Mus musculus Ramac, RNA guanine-N7 methyltransferase activating subunit [Q9CQY2]

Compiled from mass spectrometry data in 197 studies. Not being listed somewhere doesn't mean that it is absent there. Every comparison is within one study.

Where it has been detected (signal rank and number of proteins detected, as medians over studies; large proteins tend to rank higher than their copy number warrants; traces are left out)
  hepatoma cells — no. 1600 of 8600 (1 study)
  MIN6 cells — no. 1600 of 8300 (1 study)
  pluripotent stem cells — no. 1500 of 7000 (1 study)
  femur — no. 1600 of 6200 (1 study)
  spinal cord stem cell cultures — no. 1500 of 4900 (1 study)
  bone marrow inflammatory monocytes — no. 1800 of 6700 (1 study)
  small cell lung cancer cells — no. 1700 of 5700 (1 study)
  dentate gyrus granule cell layer — no. 1400 of 3700 (1 study)
  cerebral cortex — no. 2000 of 6800 (7 studies, 1400 to 4300)
  pelvis — no. 2000 of 6100 (1 study)
  microglia — no. 2100 of 6700 (4 studies, 1200 to 4200)
  embryonic cerebral cortex — no. 2100 of 6200 (2 studies, 1800 to 2400)
  immortalized bone marrow-derived macrophages — no. 2200 of 6300 (1 study)
  pancreatic cancer cells — no. 2300 of 7100 (1 study)
  forearm bone — no. 2300 of 6400 (1 study)
  CD8+ T cells — no. 2500 of 7100 (9 studies, middle half 2100 to 3200)
  leukemia stem cells — no. 2300 of 6100 (2 studies, 1700 to 2800)
  neuroblastoma tumor — no. 2700 of 8200 (2 studies, 1700 to 3600)
  cortex — no. 2400 of 6700 (1 study)
  morula — no. 2000 of 4300 (2 studies, 1500 to 2500)
  T cells — no. 2400 of 6100 (3 studies, 2000 to 3100)
  Hoxb8-FL cells — no. 1600 of 2600 (1 study)
  ovary — no. 2700 of 7900 (1 study)
  blastocyst — no. 2300 of 5200 (2 studies, 1100 to 3400)
  preMegE bone marrow progenitors — no. 2100 of 4200 (1 study)
  kidney medullary cells — no. 2200 of 4200 (1 study)
  hepatocytes — no. 2200 of 3900 (3 studies, 1800 to 4600)
  glomerulus — no. 2800 of 6300 (1 study)
  CD4+ T cells — no. 2800 of 6600 (6 studies, 1800 to 4500)
  neural stem cells — no. 2000 of 3100 (1 study)
  BV-2 cells — no. 2800 of 6200 (3 studies, 2200 to 3800)
  preCFU-E bone marrow progenitors — no. 2400 of 4400 (1 study)
  hippocampus — no. 2700 of 5500 (11 studies, middle half 2400 to 3600)
  hematopoietic progenitor cells — no. 2900 of 6600 (1 study)
  neocortex — no. 2600 of 5100 (1 study)
  pancreatic epithelial cells — no. 2700 of 5400 (1 study)
  Hoxb8 progenitor cells — no. 2600 of 4800 (1 study)
  hypothalamus — no. 3100 of 6700 (4 studies, 1500 to 4700)
  pancreatic cancer organoids — no. 2700 of 5100 (1 study)
  late 1-cell embryo — no. 2800 of 5200 (2 studies, 2700 to 2800)
  embryonic stem cells — no. 2900 of 5600 (15 studies, middle half 2000 to 3600)
  Paneth cells (Mus musculus with Salmonella enterica) — no. 2600 of 4600 (1 study)
  brain — no. 3300 of 7100 (14 studies, middle half 2600 to 3900)
  spleen — no. 3600 of 8200 (6 studies, 2500 to 5700)
  retina — no. 2700 of 4800 (5 studies, 2300 to 2700)
  E0771 cells — no. 3100 of 6000 (1 study)
  BMA3.1A7 cells — no. 3000 of 5500 (1 study)
  Paneth cells — no. 2700 of 4600 (1 study)
  LLC cells — no. 3000 of 5500 (1 study)
  cortical neurons — no. 3500 of 6900 (3 studies, 1300 to 4600)
  RAW264.7 cells — no. 3100 of 5300 (3 studies, 2400 to 3200)
  B cells — no. 3300 of 6000 (1 study)
  MII oocytes — no. 3100 of 5200 (2 studies, 3100 to 3200)
  diaphragm — no. 3400 of 6100 (1 study)
  activated splenocytes — no. 3100 of 5000 (1 study)
  calvaria — no. 3000 of 4600 (1 study)
  cultured microglia — no. 3700 of 7000 (1 study)
  mIMCD3 cells — no. 3300 of 5400 (1 study)
  neural retina — no. 3500 of 6200 (2 studies, 2700 to 4400)
  pancreas — no. 4100 of 7900 (1 study)
  lung fibroblasts — no. 3800 of 7100 (1 study)
  glomeruli — no. 4500 of 9700 (1 study)
  thymus — no. 4100 of 7900 (2 studies, 3900 to 4200)
  cytotoxic T cells — no. 3800 of 6800 (3 studies, 3700 to 3900)
  testis — no. 4500 of 9500 (2 studies, 4300 to 4700)
  J774A.1 cells — no. 3600 of 5900 (1 study)
  lymph node T cells — no. 3900 of 7000 (1 study)
  skeletal muscle — no. 4100 of 7500 (2 studies, 3700 to 4500)
  pancreatic islets — no. 3700 of 5900 (1 study)
  muscle stem cells — no. 3900 of 6900 (1 study)
  round spermatids — no. 3500 of 5200 (1 study)
  bone marrow-derived macrophages — no. 3900 of 6500 (3 studies, 3500 to 4600)
  Hepa 1-6 cells — no. 4300 of 7800 (1 study)
  AML12 cells — no. 3700 of 5800 (2 studies, 2800 to 4600)
  embryonic fibroblasts — no. 4000 of 6700 (8 studies, middle half 3100 to 4700)
  cerebellum — no. 4100 of 6900 (3 studies, 2400 to 4200)
  NIH-3T3 cells — no. 3600 of 5300 (2 studies, 3400 to 3800)
  B16 cells — no. 3700 of 5600 (1 study)
  liver — no. 4000 of 6500 (12 studies, middle half 3200 to 4600)
  AML cells — no. 3700 of 5600 (1 study)
  spleen B cells — no. 3900 of 5900 (2 studies, 3500 to 4300)
  Th2 cells — no. 4200 of 7100 (1 study)
  dorsal root ganglion — no. 4700 of 8800 (2 studies, 4400 to 5000)
  hippocampal neurons — no. 4500 of 8000 (1 study)
  colon — no. 4800 of 8800 (3 studies, 4500 to 5900)
  mast cells — no. 4100 of 6600 (1 study)
  lung — no. 4100 of 6300 (1 study)
  thalamus — no. 4900 of 8800 (1 study)
  somites — no. 4600 of 7500 (1 study)
  IMG microglial cells — no. 4800 of 8100 (1 study)
  blood progenitor cells — no. 4800 of 8300 (1 study)
  kidney — no. 4400 of 6800 (1 study)
  γδT17 cells — no. 4200 of 6100 (1 study)
  anterior presomitic mesoderm — no. 4800 of 7500 (1 study)
  peritoneal macrophages — no. 4500 of 6800 (1 study)
  posterior presomitic mesoderm — no. 4700 of 7400 (1 study)
  large intestine — no. 4800 of 7300 (1 study)
  embryo head — no. 4800 of 7400 (1 study)
  forebrain — no. 5200 of 7600 (1 study)
  spinal cord macrophages — no. 5500 of 8400 (1 study)

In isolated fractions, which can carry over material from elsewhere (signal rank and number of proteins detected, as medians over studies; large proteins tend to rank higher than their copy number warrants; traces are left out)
  embryonic stem cells, chromatin — no. 1600 of 7900 (1 study)
  bone marrow, cytoplasm — no. 1900 of 7300 (1 study)

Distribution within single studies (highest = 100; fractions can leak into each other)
  microglia 100, BV-2 cells 65, cultured microglia 29

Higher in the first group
  rapamycin vs no rapamycin, both with anti-IgM + anti-CD40 + IL-4 — primary B cells from mouse lymph nodes, activated in culture — 2.6x (n=3)
  day 3 vs day 0 of reprogramming, CYLD-deficient — mouse embryonic fibroblasts and early iPSC colonies during reprogramming with Yamanaka factors — 2.8x (n=3)
  XO vs XX wild type — female 1.8 XX mouse embryonic stem cells — 2.3x (n=6)
  hepatocyte Tsc1 knockout with RagA GTP vs wild type — livers of adult female mice after 24 h fasting — 1.3x (n=4)
  IL-4 vs untreated — cultured primary mouse mast cells — 1.7x (n=4)
  IgE and IL-4 vs untreated — cultured primary mouse mast cells — 1.8x (n=4)
  valinomycin vs vehicle — mouse NIH-3T3 fibroblasts — quantified only in Valinomycin (n=3)

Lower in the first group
  LPS and IL-4 (24 h) vs naive — CD19+ B cells sorted from lymph nodes of adult C57BL/6 mice — 1.8x (n=3)
  anti-CD40 (40 h) vs naive — B cells purified from lymph nodes of adult C57BL/6 mice — 1.6x (n=3)
  anti-CD40 + IL-4 (40 h) vs naive — B cells purified from lymph nodes of adult C57BL/6 mice — 1.5x (n=3)
  anti-IgM (40 h) vs naive — B cells purified from lymph nodes of adult C57BL/6 mice — 2.5x (n=3)
  anti-IgM + anti-CD40 (40 h) vs naive — B cells purified from lymph nodes of adult C57BL/6 mice — 1.9x (n=3); this study has 2 more such comparisons
  Compound 27 Elovl1 inhibitor (5 days) vs vehicle — cytoplasmic fraction of bone marrow cells from INR leukemic mice co-cultured with bone marrow endothelial cells — 1.6x (n=3)
  CD3/CD28 activation for 48 h vs non-stimulated, empty vector — primary CD4+ T cells from mice transduced with an empty vector — 2x (n=4)
  CD3/CD28 stimulation for 48 h vs not stimulated, Foxk1 knockout — CD8+ T cells from wild-type mice — 1.9x (n=4)
  Ctu1 knockout vs control, both with 50 nM rapamycin — mouse EPP2 pancreatic cancer cells with doxycycline-induced Cas9 — 2.2x (n=5)
  Elp3 knockout vs control, both with 50 nM rapamycin — mouse EPP2 pancreatic cancer cells with doxycycline-induced Cas9 — 2.3x (n=5)
  120 h vs 0 h — mouse embryonic stem cell-derived gastruloids — 1.8x (n=3)
  high-fat diet vs low-fat diet — liver of mice — 1.6x (n=5)
  24 h 2D culture of primary hepatocytes vs whole liver — primary hepatocytes isolated from liver of adult male C57BL/6NTac mice and 2D-cultured vs liver of adult male C57BL/6NTac mice — 1.7x (n=8)
  heat stress vs control — mouse RAW264.7 macrophage cells — 1.8x (n=3)
  IFN-γ activation vs resting — phagosomes isolated from RAW264.7 mouse macrophages — 3.4x (n=3)
  round spermatids vs late diplotene spermatocytes — sorted male germ cells from mouse testis — 2.4x (n=3)
  early diplotene vs late pachytene spermatocytes — sorted male germ cells from mouse testis — 1.5x (n=3)
  cold (5 °C) vs thermoneutral (30 °C), 3 weeks — subcutaneous white adipose tissue of male C57BL/6J mice — 1.5x (n=5)

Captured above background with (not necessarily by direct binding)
  5' cap1 ssRNA vs 5' hydroxyl ssRNA — nucleic acid affinity pull-downs from lysates of mouse RAW 264.7 macrophages — quantified only in ssRNA-CAP1 (n=4)

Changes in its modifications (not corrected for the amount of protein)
  S5 phosphorylation (Q9CQY2): dexamethasone vs untreated, both insulin-stimulated — mouse 3T3-L1 adipocytes differentiated in culture — 2.1x higher (n=4)
  S5 phosphorylation (Q9CQY2): TNF vs untreated, both insulin-stimulated — mouse 3T3-L1 adipocytes differentiated in culture — 2x higher (n=4)
  S5 phosphorylation (Q9CQY2): dexamethasone vs untreated, both unstimulated — mouse 3T3-L1 adipocytes differentiated in culture — 1.6x higher (n=4)
  S5 phosphorylation (Q9CQY2): JAK2 V617F vs wild-type JAK2, both untreated — mouse Ba/F3 pro-B cells expressing JAK2 — 2.1x lower (n=4)